# Caenorhabditis elegans rsks-1 (Ribosomal protein S6 kinase beta) [Q9NAH6]

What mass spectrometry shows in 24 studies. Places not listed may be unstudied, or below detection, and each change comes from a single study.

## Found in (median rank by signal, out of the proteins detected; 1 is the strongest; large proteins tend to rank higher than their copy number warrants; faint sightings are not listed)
whole body [no. 1300 of 5100 (7 studies, 1000 to 1800)]
L4 larva [no. 1600 of 6000 (1 study)]
whole animal [no. 1400 of 5000 (3 studies, 1400 to 1600)]
embryo [no. 930 of 1900 (1 study)]
gravid adult [no. 1300 of 3400 (1 study)]
whole organism [no. 1800 of 4100 (6 studies, 910 to 1900)]
gonad [no. 1500 of 2500 (1 study)]
young adult [no. 2200 of 5200 (2 studies, 2100 to 2200)]
larva [no. 1800 of 3300 (1 study)]
intestine [no. 1400 of 2100 (1 study)]
dauer larva [no. 1800 of 3100 (1 study)]

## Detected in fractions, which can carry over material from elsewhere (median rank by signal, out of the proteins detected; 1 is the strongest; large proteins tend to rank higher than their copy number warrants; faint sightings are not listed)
whole-animal lysate, insoluble fraction [no. 730 of 2700 (1 study)]
L4 larva, mitochondria [no. 1100 of 5900 (1 study)]
whole animal, insoluble fraction [no. 1000 of 3900 (1 study)]

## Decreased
soluble fraction of lysate from non-synchronized hsp-17 deletion Caenorhabditis elegans heated at 37 °C | added Sip1 vs no added chaperone | 1.6-fold (n=4)
insoluble fraction of lysate from non-synchronized hsp-17 deletion Caenorhabditis elegans heated at 37 °C | added Hsp16.2 vs no added chaperone | 1.7-fold (n=4)
whole adult C. elegans worms | day 5 vs day 1 of adulthood, wild type | 1.9-fold (n=4)

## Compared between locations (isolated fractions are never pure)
Caenorhabditis elegans | gonad vs intestine, tissue pooled from five worms | 1.8-fold higher (n=4)